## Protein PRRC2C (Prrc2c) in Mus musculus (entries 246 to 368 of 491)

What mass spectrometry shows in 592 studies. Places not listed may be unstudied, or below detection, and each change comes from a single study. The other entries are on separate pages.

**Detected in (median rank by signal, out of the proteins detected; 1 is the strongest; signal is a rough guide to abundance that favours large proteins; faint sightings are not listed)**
- reprogrammed hepatocytes	#2300 of 3800 (1 study)
- frontal cortex	#2700 of 5400 (2 studies, 2500 to 2900)
- mini-oocytes	#2900 of 6000 (1 study)
- gonadal adipose tissue	#3000 of 6400 (1 study)
- brain endothelial cells	#2500 of 4300 (5 studies, 1300 to 2900)
- calvarial osteoblasts	#2700 of 4800 (1 study)
- dentate gyrus	#2400 of 3800 (2 studies, 2000 to 2800)
- subcutaneous adipose tissue	#3200 of 6200 (2 studies, 2300 to 4100)
- small intestine epithelium	#2600 of 4200 (2 studies, 2300 to 2900)
- soleus muscle	#2800 of 4800 (3 studies, 1900 to 2900)
- sciatic nerve	#3400 of 6700 (4 studies, 2700 to 4000)
- alveolar macrophages	#2600 of 4000 (1 study)
- submandibular gland	#2500 of 3600 (1 study)
- sublingual gland	#2600 of 3900 (1 study)
- small intestine	#3300 of 6000 (2 studies, 1900 to 4700)
- circle of Willis	#2700 of 4000 (1 study)
- brown adipose tissue	#3100 of 5300 (6 studies, 810 to 3400)
- corpus callosum	#3100 of 5100 (2 studies, 2600 to 3600)
- adipose tissue	#3500 of 6500 (1 study)
- calvaria	#3000 of 4600 (1 study)
- subcutaneous white adipose tissue	#3600 of 6100 (3 studies, 3100 to 3900)
- blood myeloid cells	#3700 of 6000 (1 study)
- splenic red pulp macrophages	#4000 of 6400 (1 study)
- nucleus accumbens	#3700 of 5400 (1 study)
- mammary xenograft tumor (Homo sapiens with Mus musculus)	#4700 of 8100 (1 study)
- thoracic aorta	#4700 of 7900 (1 study)

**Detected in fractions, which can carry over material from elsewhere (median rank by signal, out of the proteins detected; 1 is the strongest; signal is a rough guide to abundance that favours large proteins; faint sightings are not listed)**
- RAW264.7 cells, phagosomes	#160 of 2800 (1 study)
- iKras PDAC cells, RNA-bound proteins (OOPS interface)	#200 of 2200 (1 study)
- MH-S cells, extracellular vesicles	#330 of 4300 (1 study)
- stem cells, chromatin	#390 of 4600 (1 study)
- bone marrow-derived dendritic cells, phagosomes	#310 of 2300 (1 study)
- J774 macrophages, light membranes	#390 of 3100 (1 study)
- embryonic stem cells, mitotic chromosomes	#420 of 3100 (1 study)
- primary myoblasts, cytoplasm	#500 of 3800 (1 study)
- liver, post-nuclear supernatant	#580 of 3800 (1 study)
- neocortex, polysomes	#430 of 2000 (1 study)
- heart left ventricle, soluble fraction	#740 of 5500 (1 study)
- frontal cortex, synaptosomes	#550 of 3000 (1 study)
- embryonic stem cells, cytosol	#580 of 3300 (1 study)
- embryonic fibroblasts, chromatin gradient fraction 4	#460 of 1900 (1 study)
- neocortex, 80S ribosomes	#500 of 2200 (1 study)
- cerebral cortex, synaptoneurosomes	#1000 of 8600 (1 study)
- bone marrow-derived macrophages, phagosomes	#510 of 2100 (1 study)
- retina, membranes	#730 of 4200 (1 study)
- liver, extracellular matrix	#610 of 2800 (1 study)
- embryonic stem cells, nuclear extract	#650 of 2700 (1 study)
- embryonic stem cells, chromatin	#930 of 5400 (2 studies, 740 to 1100)
- cancer-associated fibroblasts, culture medium	#760 of 3400 (1 study)
- pluripotent stem cells, chromatin	#1000 of 5600 (1 study)
- GT1-7 cells, light organelle pellet	#810 of 3500 (1 study)
- embryonic stem cells, nucleus	#1200 of 6700 (1 study)
- GT1-7 cells, mitochondria	#840 of 3400 (1 study)
- brown adipocytes, mitochondria	#830 of 3200 (1 study)
- mesothelial cells, cytosol	#970 of 4200 (1 study)
- hippocampus, synaptosomes	#1000 of 4800 (1 study)
- iKras PDAC cells, OOPS organic phase	#770 of 2600 (1 study)
- T-cell blasts, T-cell immunological synaptosomes	#880 of 3300 (1 study)
- small intestinal epithelial cells, cytosol	#1100 of 4900 (1 study)
- C2C12 cells, cytoplasm	#1300 of 6900 (1 study)
- bone marrow, cytoplasm	#1500 of 7300 (1 study)
- cerebral cortex, synaptosomes	#1200 of 4800 (1 study)
- kidney, nuclear extract	#1500 of 7200 (1 study)
- liver, nuclear extract	#1500 of 6500 (1 study)
- lung, nuclear extract	#1700 of 7400 (1 study)
- cerebral cortex, cytosol	#1800 of 8200 (1 study)
- C2C12 cells, nucleus	#1600 of 5800 (1 study)
- gonadal white adipocytes, culture medium	#1700 of 6900 (1 study)
- hippocampus, cytosol	#2100 of 7800 (1 study)
- bone marrow, membranes	#2200 of 8500 (1 study)

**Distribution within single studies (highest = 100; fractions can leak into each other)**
- thymus 100, spleen 59, lung 5
- blastocyst 100, morula 61, 8-cell embryo 47, MII oocytes 44, down to late 2-cell embryo 36
- small intestine 100, kidney 84, brain 84, liver 83, down to bone marrow 49
- paw skin 100, dorsal root ganglion 80, sciatic nerve 43, dorsal spinal cord 29
- fractions of 4T1 cells: 2800 g pellet 100, large extracellular vesicles 75, blebbisomes 47, small extracellular vesicles 43

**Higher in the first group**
- primary B cells from mouse lymph nodes, activated in culture; LPS + IL-4 stimulation vs naive: 2.1-fold (n=3)
- primary B cells from mouse lymph nodes; activated vs naive: 2.9-fold (n=3)
- CD19+ B cells sorted from lymph nodes of adult C57BL/6 mice; LPS and IL-4 (24 h) vs naive: 1.8-fold (n=3)
- B cells purified from lymph nodes of adult C57BL/6 mice; anti-CD40 (40 h) vs naive: 1.7-fold (n=3)
- B cells purified from lymph nodes of adult C57BL/6 mice; anti-CD40 + IL-4 (40 h) vs naive: 2-fold (n=3)
- B cells purified from lymph nodes of adult C57BL/6 mice; anti-IgM (40 h) vs naive: 2.1-fold (n=3)
- B cells purified from lymph nodes of adult C57BL/6 mice; anti-IgM + anti-CD40 (40 h) vs naive: 2-fold (n=3); this study has 2 more such comparisons
- CD8+ T cells from wild-type mice; CD3/CD28 stimulation for 48 h vs not stimulated, Foxk1 knockout: 1.6-fold (n=4)
- epididymal visceral white adipose tissue of mice; 4 weeks high-fat diet then 4 weeks chow vs 8 weeks regular chow: 2.8-fold (n=5)
- medium conditioned for 24 h by gonadal white adipose tissue adipocytes from high-fat-diet-fed mice; medium from Atg7 knockout adipocytes vs medium from wild type adipocytes, both on high-fat diet: 1.6-fold (n=4)
- immortalized adult-derived mouse microglial (IMG) cells; LPS (24 h) vs untreated, in wild type cells: 1.5-fold (n=3)
- immortalized bone-marrow-derived macrophages from mice; Pam3CSK4 (100 ng/mL, 6 h) vs untreated: 3.4-fold (n=3)
- immortalized bone-marrow-derived macrophages from mice; extracellular Kdo2-lipid A (1 ng/mL, 24 h) vs untreated: 2.4-fold (n=3)
- immortalized bone-marrow-derived macrophages from mice; transfected Kdo2-lipid A (1 ng/mL, 24 h) vs untreated: 2.7-fold (n=3)
- immortalized bone-marrow-derived macrophages from mice; Pam3CSK4 priming then transfected Kdo2-lipid A vs untreated: 3.9-fold (n=3)
- immortalized bone-marrow-derived macrophages from mice; Pam3CSK4 priming then transfected lipid IVa vs untreated: 2.8-fold (n=3)
- intestinal epithelial cells isolated from the colon of mice; wild-type Citrobacter rodentium infection vs uninfected: 2-fold (n=2)
- cytoplasmic fraction of livers from 3-month-old C57BL/6 mice; hepatocyte-specific Atg7 knockout vs control: 1.6-fold
- naive CD4+ T cells purified from spleens of mice; 24 h activation with anti-CD3/CD28 vs resting, young mice: 1.7-fold (n=3)
- mouse NIH-3T3 fibroblasts; valinomycin vs vehicle: 1.5-fold (n=3)
- sorted blood reticulocytes of mice; Ube2h conditional knockout vs wild type: 1.7-fold (n=3)
- sorted blood reticulocytes of mice; Ypel5 conditional knockout vs wild type: 1.4-fold (n=3)
- sorted blood reticulocytes of mice; Ube2h conditional knockout (Vav1-Cre) vs wild type: 1.9-fold (n=3)
- sorted blood reticulocytes of mice; Maea conditional knockout (Vav1-Cre) vs wild type: 2.2-fold (n=2)

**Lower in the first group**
- mouse Ba/F3 cells expressing FLT3-ITD with the insertion in the juxtamembrane domain; quizartinib (24 h) vs untreated: 1.6-fold (n=4)
- primary cortical neurons cultured from E16.5 C57BL/6 mouse embryos; NMDA-induced chemical LTD vs untreated: 1.5-fold (n=4)
- mouse embryonic fibroblasts and early iPSC colonies during reprogramming with Yamanaka factors; CYLD-deficient vs wild-type, day 3 of reprogramming: 1.5-fold (n=3)
- mouse embryonic fibroblasts and early iPSC colonies during reprogramming with Yamanaka factors; CYLD-deficient vs wild-type, day 4 of reprogramming: 1.7-fold (n=3)
- neutrophils differentiated from mouse Hoxb8 cells for 4 days vs mouse Hoxb8 cell-derived progenitors, before differentiation; day 4 neutrophils vs day 0 progenitors, control cells: 4-fold (n=3)
- mini-gut organoids grown from mouse Lgr5+ intestinal stem cells in Matrigel; differentiated enterocyte-like state (Wnt inhibition with IWP-2) vs crypt-like state (Wnt stimulation with CHIR99021): 1.5-fold (n=3)
- mini-gut organoids grown in Matrigel from mouse Lgr5+ intestinal stem cells; differentiated (Wnt inhibition, IWP-2) vs crypt-like (Wnt stimulation, CHIR99021): 1.5-fold (n=3)
- kidney of C57BL/6J mice; 4 weeks vs 1 week of age: 1.7-fold (n=10)
- whole lenses of postnatal day 1 C57BL/6J mice vs whole lenses of embryonic day 15.5 C57BL/6J mice; postnatal day 1 vs embryonic day 15.5, wild type: 1.5-fold (n=3)
- oocyte-like cells (mini-oocytes) induced in culture from mouse embryonic stem cells vs fully grown oocytes collected from ovaries of mice; 4F mini-oocytes (day 21) vs in vivo fully grown oocytes: 1.7-fold (n=3)
- oocyte-like cells (mini-oocytes) induced in culture from mouse embryonic stem cells vs fully grown oocytes collected from ovaries of mice; 8F mini-oocytes (day 21) vs in vivo fully grown oocytes: 2-fold (n=3)
- purified monocytic myeloid-derived suppressor cells differentiated ex vivo from bone marrow of C57BL/6 mice vs ex vivo differentiated bone marrow-derived myeloid cells of C57BL/6 mice cultured in B16F0-MCSF conditioned medium; monocytic MDSC vs TAM: 4.7-fold (n=3)
- sorted male germ cells from mouse testis; zygotene vs leptotene spermatocytes: 1.8-fold (n=3)

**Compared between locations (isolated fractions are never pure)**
- Mus musculus; distal vs proximal colon epithelium: 1.8-fold lower (n=4)
- Mus musculus; dorsal spinal cord vs dorsal root ganglia: 2.7-fold lower (n=6)
- Mus musculus; mesangial cells vs endothelial cells: 1.8-fold lower (n=5)
- mouse neural stem cells; nucleus vs cytosol: 1.9-fold lower (n=4)
- Mus musculus; podocytes vs endothelial cells: 1.6-fold lower (n=5)
- Mus musculus; outer nuclear layer vs photoreceptor segments, in control mice: 2.9-fold lower (n=6)
- Mus musculus T-cell blasts; exosomes vs parental cell lysate: 1.9-fold lower (n=3)
- Mus musculus T-cell blasts; TIS vs parental cell lysate: 3.2-fold higher (n=3)

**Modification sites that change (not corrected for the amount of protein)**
- S102 phosphorylation (Q3TLH4): mouse 3T3-L1 adipocytes differentiated in culture; insulin (100 nM, 10 min) vs no insulin, in dexamethasone-treated cells: 1.7-fold higher (n=4)
- S102 phosphorylation (Q3TLH4): mouse 3T3-L1 adipocytes differentiated in culture; insulin (100 nM, 10 min) vs no insulin, in MPQ-treated cells: 2.2-fold higher (n=4)
- S102 phosphorylation (Q3TLH4): mouse 3T3-L1 adipocytes differentiated in culture; insulin (100 nM, 10 min) vs no insulin, in antimycin A-treated cells: 1.6-fold higher (n=4)
- S102 phosphorylation (Q3TLH4): mouse Ba/F3 pro-B cells expressing JAK2; JAK2 V617F vs wild-type JAK2, both untreated: quantified only in WT untreated (n=4)